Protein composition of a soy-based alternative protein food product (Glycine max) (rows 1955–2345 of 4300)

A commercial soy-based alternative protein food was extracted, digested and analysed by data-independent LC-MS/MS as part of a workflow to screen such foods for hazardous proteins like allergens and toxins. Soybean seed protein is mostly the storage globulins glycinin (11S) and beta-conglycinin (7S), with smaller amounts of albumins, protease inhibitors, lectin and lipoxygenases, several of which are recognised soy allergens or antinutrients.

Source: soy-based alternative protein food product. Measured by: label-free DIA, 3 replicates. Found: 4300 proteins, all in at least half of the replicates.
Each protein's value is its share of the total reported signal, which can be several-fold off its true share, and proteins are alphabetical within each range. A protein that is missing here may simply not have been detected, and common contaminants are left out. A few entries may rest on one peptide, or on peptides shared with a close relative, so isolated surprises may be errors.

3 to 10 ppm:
id	accession	protein
A0A0R0EAT4	A0A0R0EAT4	ATP-dependent Clp protease proteolytic subunit
A0A0R0EB49	A0A0R0EB49	Thioredoxin domain-containing protein
A0A0R0ENR6	A0A0R0ENR6	G3BP-like protein
A0A0R0EZF0	A0A0R0EZF0	UBC core domain-containing protein
A0A0R0F761	A0A0R0F761	Ribulose bisphosphate carboxylase/oxygenase activase, chloroplastic
A0A0R0FHC7	A0A0R0FHC7	Pyruvate dehydrogenase E1 component subunit beta
A0A0R0FHM5	A0A0R0FHM5	Uncharacterized protein
A0A0R0FLG2	A0A0R0FLG2	Phosphoribosyl-AMP cyclohydrolase domain-containing protein
A0A0R0FS66	A0A0R0FS66	SLH domain-containing protein
A0A0R0FZY8	A0A0R0FZY8	Uncharacterized protein
A0A0R0G0I7	A0A0R0G0I7	S1 motif domain-containing protein
A0A0R0G538	A0A0R0G538	ubiquitinyl hydrolase 1
A0A0R0G8J2	A0A0R0G8J2	65-kDa microtubule-associated protein 1
A0A0R0GAY5	A0A0R0GAY5	Peroxidase
A0A0R0GKQ6	A0A0R0GKQ6	FGGY carbohydrate kinase domain-containing protein
A0A0R0GTN8	A0A0R0GTN8	4-hydroxy-4-methyl-2-oxoglutarate aldolase
A0A0R0GZP2	A0A0R0GZP2	Uncharacterized protein
A0A0R0H0C1	A0A0R0H0C1	Peptidyl-prolyl cis-trans isomerase
A0A0R0H2V7	A0A0R0H2V7	Enoyl reductase (ER) domain-containing protein
A0A0R0H385	A0A0R0H385	Serine/threonine-protein phosphatase
A0A0R0H9B4	A0A0R0H9B4	Stress-response A/B barrel domain-containing protein
A0A0R0HMU8	A0A0R0HMU8	DUF4149 domain-containing protein
A0A0R0I3G4	A0A0R0I3G4	Uncharacterized protein
A0A0R0I7A8	A0A0R0I7A8	Ureidoglycolate hydrolase
A0A0R0I7M1	A0A0R0I7M1	TMPIT-like protein
A0A0R0ICD7	A0A0R0ICD7	Eukaryotic translation initiation factor 3 subunit I
A0A0R0IEN0	A0A0R0IEN0	RING-type domain-containing protein
A0A0R0IEQ9	A0A0R0IEQ9	Serine/threonine-protein phosphatase
A0A0R0IH13	A0A0R0IH13	NADH dehydrogenase [ubiquinone] 1 beta subcomplex subunit 10-B
A0A0R0IJ80	A0A0R0IJ80	NAD(P)-bd_dom domain-containing protein
A0A0R0IL89	A0A0R0IL89	Alpha-galactosidase
A0A0R0IM98	A0A0R0IM98	Derlin
A0A0R0ITT9	A0A0R0ITT9	6,7-dimethyl-8-ribityllumazine synthase
A0A0R0J0C6	A0A0R0J0C6	7,8-dihydroneopterin aldolase
A0A0R0J4K9	A0A0R0J4K9	Protein kinase domain-containing protein
A0A0R0J693	A0A0R0J693	Thioredoxin domain-containing protein
A0A0R0JLU7	A0A0R0JLU7	Ubiquitin carboxyl-terminal hydrolase
A0A0R0JV11	A0A0R0JV11	dihydroorotase
A0A0R0K2F5	A0A0R0K2F5	MaoC-like domain-containing protein
A0A0R0KM95	A0A0R0KM95	RRM domain-containing protein
A0A0R0KQW1	A0A0R0KQW1	PAM2 domain-containing protein
A0A0R0L2F3	A0A0R0L2F3	ubiquitinyl hydrolase 1
A0A0R0LCZ4	A0A0R0LCZ4	Shikimate dehydrogenase
A0A0R4J3D2	A0A0R4J3D2	LSM domain-containing protein
A0A0R4J498	A0A0R4J498	K Homology domain-containing protein
A0A0R4J4T0	A0A0R4J4T0	H(+)-exporting diphosphatase
A0A0R4J5K2	A0A0R4J5K2	Ferredoxin--NADP reductase, chloroplastic
A0A368UGJ6	A0A368UGJ6	Gibberellin-regulated protein 31
A0A950MJ74	A0A950MJ74	Ribonuclease VapC
atp8	M1FIU8	H(+)-transporting two-sector ATPase
C6SVC0	C6SVC0	GOLD domain-containing protein
C6SX98	C6SX98	Outer envelope pore protein 16-3, chloroplastic/mitochondrial
C6SXR3	C6SXR3	AP complex subunit sigma
C6SYS4	C6SYS4	Ribosomal protein S10 domain-containing protein
C6SYX1	C6SYX1	Histone H2A
C6SYY3	C6SYY3	HVA22-like protein
C6SZZ5	C6SZZ5	Histone H2A
C6T0M5	C6T0M5	DUF538 domain-containing protein
C6T1G9	C6T1G9	30S ribosomal protein S13, chloroplastic
C6T7D2	C6T7D2	Peptidyl-prolyl cis-trans isomerase
C6TAQ9	C6TAQ9	Haloacid dehalogenase-like hydrolase domain-containing protein 3
C6TC09	C6TC09	J domain-containing protein
C6TEZ3	C6TEZ3	PX domain-containing protein
C6TLP0	C6TLP0	DAG protein, chloroplastic
C6TNW7	C6TNW7	Serine/threonine-protein phosphatase
C7S8D5	C7S8D5	Germin-like protein
CCS	Q9BBU5	Superoxide dismutase copper chaperone
EF1Bgamma1	I1KNS9	EF1Bgamma class glutathione S-transferase
EIF5A	C6ZHS3	Eukaryotic translation initiation factor 5A
Ep	O22443	Peroxidase
F6KBT3	F6KBT3	allene-oxide cyclase
F9W2W3	F9W2W3	1,4-alpha-glucan branching enzyme
FBP	A0A0R4J3Q0	fructose-bisphosphatase
fusA1	P34811	Elongation factor G-1, chloroplastic
GLYMA_02G232800	I1JHJ0	RRM domain-containing protein
GLYMA_02G254500	I1JI59	Signal peptidase complex subunit 2
GLYMA_04G030900	I1JT98	Uncharacterized protein
GLYMA_06G195800	A0A0R0JP45	Peptidyl-prolyl cis-trans isomerase
GLYMA_07G130200	I1KJW4	Uncharacterized protein
GLYMA_07G239200	A0A368UJF6	Enoyl-CoA hydratase
GLYMA_08G008000	A0A0R0IL26	Signal recognition particle subunit SRP68
GLYMA_08G042400	I1KQ70	Aminoacyl-transfer RNA synthetases class-II family profile domain-containing protein
GLYMA_08G104300	I1KS20	RW1-like protein
GLYMA_08G189400	I1KUQ2	Lipoxygenase
GLYMA_08G209900	A0A0R0IQ81	Glutaredoxin domain-containing protein
GLYMA_09G240800	C6T2B8	Thioredoxin domain-containing protein
GLYMA_10G104100	A0A0R0I2I0	FAD-binding PCMH-type domain-containing protein
GLYMA_11G039900	A0A0R0HCG7	PH domain-containing protein
GLYMA_11G152400	I1LLA7	NAD(P)H dehydrogenase (quinone)
GLYMA_12G084100	A0A0R0H2Q4	NAD-dependent epimerase/dehydratase domain-containing protein
GLYMA_13G062700	K7LXH7	Starch synthase, chloroplastic/amyloplastic
GLYMA_13G072500	A0A0R0GRC9	Nudix hydrolase domain-containing protein
GLYMA_13G130900	K7LZH1	Heat shock protein 70
GLYMA_13G320500	A0A0R0GX16	NAD-dependent epimerase/dehydratase domain-containing protein
GLYMA_14G058300	I1M7S3	Clathrin heavy chain
GLYMA_14G140400	I1M9X1	Two-on-two hemoglobin-3
GLYMA_14G162300	I1MAK3	glutamate synthase (NADH)
GLYMA_16G023700	K7MET7	Importin N-terminal domain-containing protein
GLYMA_16G142600	A0A0R0G0K3	V-type proton ATPase subunit H
GLYMA_16G209800	A0A0R0FT50	Alpha-galactosidase
GLYMA_17G109500	A0A0R0FB49	Synaptotagmin-5-like
GLYMA_17G242300	K7MNQ0	SCP2 domain-containing protein
GLYMA_18G076600	A0A368UGI6	FAS1 domain-containing protein
GLYMA_18G213900	I1N388	EFP domain-containing protein
GLYMA_19G043700	A0A0R0EHX1	Transmembrane protein 33 homolog
GLYMA_19G197500	I1NAS2	UBC core domain-containing protein
GLYMA_19G232100	A0A0R0F137	Ribosomal protein L18e/L15P domain-containing protein
GLYMA_19G258500	I1NCP5	Cytochrome b5 heme-binding domain-containing protein
GLYMA_20G095000	A0A0R0EL27	Phosphoacetylglucosamine mutase
GMCP3	Q43448	Cysteine proteinase
GmIF7MaT	A7BIC9	Malonyl-CoA:isoflavone 7-O-glucoside-6''-O-malonyltransferase
HSP22	P09887	Small heat shock protein, chloroplastic
I1J4E1	I1J4E1	Uncharacterized protein
I1J4G8	I1J4G8	arginine--tRNA ligase
I1J5H1	I1J5H1	Serine/threonine-protein phosphatase
I1JBG2	I1JBG2	Cytochrome c oxidase subunit 5C
I1JCY6	I1JCY6	Exocyst subunit Exo70 family protein
I1JHM3	I1JHM3	NAB domain-containing protein
I1JK18	I1JK18	Translocase of chloroplast
I1JQM2	I1JQM2	NADH dehydrogenase [ubiquinone] iron-sulfur protein 5-B
I1JQU1	I1JQU1	RNA helicase
I1JRE0	I1JRE0	Mevalonate kinase
I1JRV0	I1JRV0	RRM domain-containing protein
I1JSC6	I1JSC6	50S ribosomal protein L3, chloroplastic
I1JYJ0	I1JYJ0	RRM domain-containing protein
I1JYJ4	I1JYJ4	RRM domain-containing protein
I1JZD4	I1JZD4	RRM domain-containing protein
I1JZH6	I1JZH6	G3BP-like protein
I1K0W1	I1K0W1	ATP-dependent Clp protease proteolytic subunit
I1K4M7	I1K4M7	MICOS complex subunit MIC60
I1K5I1	I1K5I1	Small nuclear ribonucleoprotein Sm D2
I1K6E7	I1K6E7	Plectin/S10 N-terminal domain-containing protein
I1KA78	I1KA78	YbaK/aminoacyl-tRNA synthetase-associated domain-containing protein
I1KB42	I1KB42	SAM domain-containing protein
I1KBE3	I1KBE3	DNA/RNA-binding protein Alba-like domain-containing protein
I1KG02	I1KG02	Methylenetetrahydrofolate reductase
I1KGR4	I1KGR4	protein-serine/threonine phosphatase
I1KLC9	I1KLC9	NADH:ubiquinone reductase (non-electrogenic)
I1KNP5	I1KNP5	Endoglucanase
I1KSA2	I1KSA2	DUF538 domain-containing protein
I1KUD5	I1KUD5	OCRE domain-containing protein
I1KWA5	I1KWA5	non-specific serine/threonine protein kinase
I1KWE5	I1KWE5	RRM domain-containing protein
I1KY36	I1KY36	Serine/threonine-protein phosphatase 5
I1L069	I1L069	Enhancer of mRNA-decapping protein 4 WD40 repeat region domain-containing protein
I1L1H2	I1L1H2	Histone-binding protein RBBP4 N-terminal domain-containing protein
I1L281	I1L281	Heparanase-like protein 3
I1L735	I1L735	beta-ketoacyl-[acyl-carrier-protein] synthase III
I1L749	I1L749	Protein LURP-one-related 15
I1L7J1	I1L7J1	HR-like lesion-inducer
I1LCV0	I1LCV0	Maturation protein PM3
I1LDZ4	I1LDZ4	DUF3700 domain-containing protein
I1LK70	I1LK70	Mitochondrial ATP synthase 6 kDa subunit
I1LKQ4	I1LKQ4	F1F0-ATPase inhibitor protein
I1LMC1	I1LMC1	RRM domain-containing protein
I1LP71	I1LP71	RRM domain-containing protein
I1LQ57	I1LQ57	Dolichyl-diphosphooligosaccharide--protein glycosyltransferase 48 kDa subunit
I1LS42	I1LS42	dihydroorotase
I1LUU2	I1LUU2	BURP domain-containing protein
I1M277	I1M277	4Fe-4S ferredoxin-type domain-containing protein
I1M2M2	I1M2M2	Dynamin-related protein 3A
I1M469	I1M469	FAS1 domain-containing protein
I1M753	I1M753	Peptidylprolyl isomerase
I1MC39	I1MC39	Tubulin beta chain
I1MH86	I1MH86	Nucleosome assembly protein 1
I1ML63	I1ML63	acetate--CoA ligase
I1MLB1	I1MLB1	MIF4G domain-containing protein
I1MMM9	I1MMM9	UBX domain-containing protein
I1MXB1	I1MXB1	Glycine cleavage system P protein
I1MXB9	I1MXB9	Uncharacterized protein
I1N8S9	I1N8S9	Glutamine amidotransferase type-2 domain-containing protein
I1NBX9	I1NBX9	ATP-dependent Clp protease proteolytic subunit
I1NIX7	I1NIX7	Histone H2A/H2B/H3 domain-containing protein
KASII-A	Q5ECI4	beta-ketoacyl-[acyl-carrier-protein] synthase I
LEA-1	C6TLT7	Late-embryogenesis abundant protein 1
LEA-2	C6T750	Late-embryogenesis abundant protein 2
LOC100305546	I1MKF6	Cytochrome b5 heme-binding domain-containing protein
LOC100305572	C6SVP6	UBC core domain-containing protein
LOC100305882	I1JIY6	Mitochondrial fission 1 protein
LOC100305997	C6SXI3	Ribosomal protein L35A
LOC100306108	C6SY07	Tropinone reductase I
LOC100306111	C6SY14	NADH-ubiquinone oxidoreductase 21kDa subunit N-terminal domain-containing protein
LOC100306183	C6SYC0	Ribosomal protein L18e/L15P domain-containing protein
LOC100306280	C6SYR6	Thioredoxin
LOC100306467	C6SZI9	VOC domain-containing protein
LOC100306631	I1JRE6	Signal peptidase complex subunit 3
LOC100499711	C6SVS3	Ferredoxin
LOC100499799	I1LAR9	mRNA cap-binding protein
LOC100499849	C6SXC9	Prefoldin subunit 4
LOC100499875	C6SXM8	Ribosomal protein L19
LOC100500032	C6SZJ2	ATP synthase subunit d, mitochondrial
LOC100500171	A0A0R0H8Q8	60S ribosomal protein L38
LOC100500408	I1LWE3	HMA domain-containing protein
LOC100500530	C6T211	Mitochondrial import inner membrane translocase subunit
LOC100500634	C6T2B7	Protein BOLA2
LOC100526922	C6T2R6	Histone deacetylase complex subunit SAP18
LOC100527007	I1JJ27	60S ribosomal protein L18a
LOC100527039	I1NEN5	Pre-mRNA-processing factor 19
LOC100527041	I1NJ56	Beta-hexosaminidase
LOC100527174	I1NC65	Proteasome subunit beta
LOC100527208	A0A0R0GE22	Bet v I/Major latex protein domain-containing protein
LOC100527218	C6T3N4	Nascent polypeptide-associated complex subunit alpha-like UBA domain-containing protein
LOC100527228	C6T3P3	Calcyclin-binding protein
LOC100527402	C6T482	Fiber protein Fb15
LOC100527604	C6T4V0	Outer envelope membrane protein 7
LOC100775180	I1KY39	Citrate synthase
LOC100775298	C6TFN5	GTP-binding nuclear protein
LOC100776251	I1MH54	Oligosaccharyltransferase complex subunit OSTC
LOC100776647	A0A0R4J5Q8	Subtilisin-like protease
LOC100777508	I1MKY2	DUF639 domain-containing protein
LOC100777522	I1JAF7	Beta-adaptin-like protein
LOC100777927	C6TBX7	ATPase inhibitor
LOC100778096	C6TGE9	Reticulon-like protein
LOC100778103	I1JQZ6	Peptidase C1A papain C-terminal domain-containing protein
LOC100778286	I1JQ15	Uncharacterized protein
LOC100778473	I1JRF8	Glutathione synthetase
LOC100778658	A0A0R0K6S7	acetyl-CoA carboxylase
LOC100778773	A0A0R4J2L6	Peptidase M16C associated domain-containing protein
LOC100778995	I1LEK0	Glycosyltransferase
LOC100779312	I1L694	glutamine--fructose-6-phosphate transaminase (isomerizing)
LOC100779623	I1KGN9	glyoxylate reductase (NADP(+))
LOC100779628	I1MI23	AMP-binding domain-containing protein
LOC100779689	I1LBL0	NADP-dependent oxidoreductase domain-containing protein
LOC100779813	I1MQ52	Alpha/beta hydrolase fold-3 domain-containing protein
LOC100779839	I1L372	Ribosomal protein L6 alpha-beta domain-containing protein
LOC100780245	I1N7R4	30S ribosomal protein S21, chloroplastic
LOC100780490	I1K7F5	MaoC-like domain-containing protein
LOC100780824	I1LQ43	Adenylyl cyclase-associated protein
LOC100780934	C6TDC0	Red chlorophyll catabolite reductase
LOC100781124	I1JEL1	Uncharacterized protein
LOC100781445	I1L2M6	18 kDa seed maturation protein
LOC100781568	I1K9R6	NADPH--cytochrome P450 reductase
LOC100781584	I1MBN8	2-hydroxyacyl-CoA lyase
LOC100781680	K7MVB9	oxoglutarate dehydrogenase (succinyl-transferring)
LOC100781806	A0A0R0ILV6	UDP-glucose 4-epimerase
LOC100781866	I1NC83	ribose-5-phosphate isomerase
LOC100781928	K7M3M7	Glyoxylate/succinic semialdehyde reductase 2, chloroplastic
LOC100781998	C6TKE9	DUF7894 domain-containing protein
LOC100782166	I1KV07	ATP-dependent 6-phosphofructokinase
LOC100782562	I1LA26	N-acetyltransferase domain-containing protein
LOC100782594	I1N8J5	Translocase of chloroplast
LOC100782678	I1KPW7	3-hydroxyisobutyrate dehydrogenase
LOC100782774	K7MZH6	C2H2-type domain-containing protein
LOC100783346	A0A0R0K2N5	Nucleotidyl transferase domain-containing protein
LOC100783691	I1NF54	anthranilate synthase
LOC100784046	K7LTG4	Isovaleryl-CoA dehydrogenase
LOC100784332	I1JJ62	Citrate synthase
LOC100784891	I1JN67	Methyltransferase type 11 domain-containing protein
LOC100785099	I1LTM3	ABC transporter domain-containing protein
LOC100785850	I1KDK5	Peptide-N4-(N-acetyl-beta-glucosaminyl)asparagine amidase A
LOC100785942	K7LLB1	WPP domain-containing protein
LOC100786735	A0A0R4J5A7	ATP-dependent RNA helicase
LOC100787373	K7KFI9	Pre-mRNA-processing factor 39
LOC100787973	K7M586	Cucumisin
LOC100788421	K7MS29	Pyruvate phosphate dikinase AMP/ATP-binding domain-containing protein
LOC100788547	K7L7P5	RWD domain-containing protein
LOC100788765	K7K9D0	HP domain-containing protein
LOC100788930	I1L6T8	4-hydroxy-tetrahydrodipicolinate synthase
LOC100789778	I1KQM0	Thioredoxin domain-containing protein
LOC100789931	A0A0R4J3Q9	SHSP domain-containing protein
LOC100790110	I1M643	Isopropylmalate dehydrogenase-like domain-containing protein
LOC100790280	C6TIJ0	RRM domain-containing protein
LOC100790764	I1LP98	assimilatory sulfite reductase (ferredoxin)
LOC100791705	A0A0R0J5K1	SHSP domain-containing protein
LOC100791764	I1MSD9	Anaphase-promoting complex subunit 4 WD40 domain-containing protein
LOC100791778	I1LD87	PDIL7
LOC100792637	I1JIR8	RRM domain-containing protein
LOC100792708	I1NDC6	Glycine cleavage system H protein
LOC100792804	I1MRN6	Importin subunit alpha
LOC100792883	K7LSM2	TPR_MLP1_2 domain-containing protein
LOC100793134	C6TGU6	VHS domain-containing protein
LOC100793198	I1LL69	Beta-galactosidase
LOC100793264	K7KYB1	Aconitate hydratase
LOC100793968	I1KH61	Uncharacterized protein
LOC100794252	I1JRM7	EF-hand domain-containing protein
LOC100794269	I1NCM4	Peptidase A1 domain-containing protein
LOC100794878	I1KYV5	Dynamin-related protein 1E
LOC100794929	I1N405	Protein TIC 20
LOC100795806	I1JHT7	Hikeshi-like domain-containing protein
LOC100796192	I1JSS2	Dolichyl-diphosphooligosaccharide--protein glycosyltransferase subunit 1
LOC100796209	I1LV18	Probable bifunctional methylthioribulose-1-phosphate dehydratase/enolase-phosphatase E1
LOC100796511	I1N407	ER membrane protein complex subunit 10
LOC100796561	A0A0R0E5J0	Glycine cleavage system H protein
LOC100796704	K7LP97	RRM domain-containing protein
LOC100797426	I1LJW6	SHSP domain-containing protein
LOC100798090	C6TIW1	Uncharacterized protein
LOC100798125	I1JR71	Importin subunit alpha
LOC100798293	I1LEC3	acetylornithine transaminase
LOC100798871	I1LV30	Uncharacterized protein
LOC100798895	C6TN70	Lachrymatory-factor synthase
LOC100798944	A0A0R0J2L9	GrpE protein homolog
LOC100799026	I1LM96	60S ribosomal export protein NMD3
LOC100799213	C6TB02	NAD-dependent epimerase/dehydratase domain-containing protein
LOC100799275	I1KPW0	glucan endo-1,3-beta-D-glucosidase
LOC100799564	I1K1Q3	Ferredoxin thioredoxin reductase alpha chain domain-containing protein
LOC100799568	I1K441	Cyclic phosphodiesterase
LOC100799701	I1JQQ6	J domain-containing protein
LOC100799926	I1NHB5	Dihydrolipoamide acetyltransferase component of pyruvate dehydrogenase complex
LOC100800020	I1L171	RNA helicase
LOC100800241	I1N7E6	PCI domain-containing protein
LOC100800733	I1JEV6	Alpha/beta hydrolase fold-3 domain-containing protein
LOC100800967	C6TFY7	10 kDa chaperonin
LOC100801303	I1JMA7	Glycosyltransferase
LOC100801317	K7MYF1	TBCC domain-containing protein 1
LOC100801376	I1LY75	Ubiquinone biosynthesis protein
LOC100801418	I1MIW3	Ribokinase
LOC100801517	I1JWB8	MBD domain-containing protein
LOC100801925	I1LWP4	Saccharopine dehydrogenase NADP binding domain-containing protein
LOC100803036	A0A368UKJ9	Pyruvate kinase
LOC100803381	I1JAQ7	NADH:flavin oxidoreductase/NADH oxidase N-terminal domain-containing protein
LOC100803925	I1L3K7	phosphopyruvate hydratase
LOC100804019	I1J414	Armadillo-like repeats domain-containing protein
LOC100804064	I1KPU2	asparagine--tRNA ligase
LOC100804187	I1NDJ4	Nodulin-related protein 1
LOC100805073	I1K5E5	WD_REPEATS_REGION domain-containing protein
LOC100805158	I1L2C2	Transmembrane 9 superfamily member
LOC100805218	K7MW11	Plasma membrane ATPase
LOC100805227	I1JWD2	Carboxypeptidase
LOC100805249	K7KNG2	phenylalanine--tRNA ligase
LOC100805278	C6TKS1	Uncharacterized protein
LOC100806710	A0A0R0GHB3	Histidine kinase/HSP90-like ATPase domain-containing protein
LOC100806837	A0A0R4J654	Coatomer subunit delta
LOC100806952	I1L6I9	Mesoderm development candidate 2
LOC100807126	I1L540	Phosphoribulokinase
LOC100807451	A0A0R4J5J8	fructose-bisphosphatase
LOC100807615	I1KMC2	Pyruvate kinase
LOC100807800	K7LAM2	Ubiquinone biosynthesis monooxygenase COQ6, mitochondrial
LOC100807918	A0A0R0JVQ5	Amidase domain-containing protein
LOC100807970	K7MBQ9	glucose-6-phosphate 1-epimerase
LOC100808523	I1KP95	Glutathione peroxidase
LOC100808753	K7KDI2	TIR domain-containing protein
LOC100808816	A0A0R0JMD5	E2 ubiquitin-conjugating enzyme
LOC100808847	I1KGT4	V-type proton ATPase subunit D
LOC100809120	I1N447	3-deoxy-8-phosphooctulonate synthase
LOC100809534	I1K565	Ribonuclease
LOC100809629	I1JCR1	LRRcap domain-containing protein
LOC100809968	K7LC06	HP domain-containing protein
LOC100810125	K7L5V1	Signal recognition particle subunit SRP72
LOC100810475	I1KZ09	Enoyl-[acyl-carrier-protein] reductase [NADH], chloroplastic
LOC100810511	I1L0M6	S1 motif domain-containing protein
LOC100810742	I1LME6	Inositol-1,3,4-trisphosphate 5/6-kinase
LOC100811178	C6TKK5	GTP-binding protein SAR1A
LOC100811383	I1MR83	DUF3700 domain-containing protein
LOC100812072	A0A0R0J324	Uncharacterized protein
LOC100812332	A0A0R0I6U8	cysteine--tRNA ligase
LOC100812897	I1N9A4	Activator of Hsp90 ATPase N-terminal domain-containing protein
LOC100812958	I1KIH3	PCI domain-containing protein
LOC100813145	A0A0R0J536	Fe2OG dioxygenase domain-containing protein
LOC100813210	I1JG11	Actin
LOC100813222	K7LKW9	ubiquitinyl hydrolase 1
LOC100813299	I1M0N4	MHD1 domain-containing protein
LOC100813443	K7LSJ2	Importin N-terminal domain-containing protein
LOC100814486	I1LI58	Phospholipase D
LOC100814743	A0A0R4J3N9	RRM domain-containing protein
LOC100815185	C6TFP9	Non-specific lipid-transfer protein
LOC100815696	I1MZ01	S1 motif domain-containing protein
LOC100815749	I1K1W1	Multiple inositol polyphosphate phosphatase 1
LOC100816406	I1JBS3	Glycine-rich protein
LOC100816517	I1KII8	ArsA/GET3 Anion-transporting ATPase-like domain-containing protein
LOC100816518	I1KK89	Protein SSUH2 homolog
LOC100816684	I1MG54	Histidinol dehydrogenase, chloroplastic
LOC100816776	I1LGM2	STI1 domain-containing protein
LOC100816859	A0A0R0JFP2	Calcium-dependent protein kinase
LOC100816984	C6TAX7	Dehydrin
LOC100817179	A0A368UIG3	Dolichyl-diphosphooligosaccharide--protein glycosyltransferase subunit 1
LOC100817317	I1LK48	RRM domain-containing protein
LOC100817651	I1N036	Proliferating cell nuclear antigen
LOC100817823	I1JB81	NADP-dependent oxidoreductase domain-containing protein
LOC100818359	I1LEI8	S-methyl-5-thioribose kinase
LOC100818387	I1LLY6	RNA helicase
LOC100818488	I1KVS8	Protein kinase domain-containing protein
LOC100818755	I1JUY7	ATP-dependent 6-phosphofructokinase
LOC100819345	I1KB56	Import inner membrane translocase subunit
LOC100819760	I1MUQ1	Ubiquitin-like modifier-activating enzyme 5
LOC100819916	I1J8U0	RCC1-like domain-containing protein
LOC100819953	I1MZV7	Transcription initiation factor TFIID subunit 15b
LOC100820337	A0A0R0I7G4	CobW C-terminal domain-containing protein
LOC100820546	I1NHW4	Chaperonin CPN60-2, mitochondrial
LOC102666594	A0A0R0EV02	C2 domain-containing protein
LOC547526	I1JQS1	Peptidase S9 prolyl oligopeptidase catalytic domain-containing protein
LOC547748	I1LIL5	glucan endo-1,3-beta-D-glucosidase
LOC547980	I1LXJ6	ABC transporter domain-containing protein
LOC732566	Q3S3F6	Homoserine dehydrogenase
P24337	P24337	Hydrophobic seed protein
PAP02	K7MPH5	Multiple inositol polyphosphate phosphatase 1
PDIL-3b	C6KXH6	Protein disulfide isomerase L-3b
Q00423	Q00423	HMG-Y-related protein A
rps15	Q2PMN9	Small ribosomal subunit protein uS15c
rps7-A	P07135	Small ribosomal subunit protein uS7cz/uS7cy
TUBB2	P12460	Tubulin beta-2 chain
UGT708D1	I1L3T1	UDP-glycosyltransferase 708D1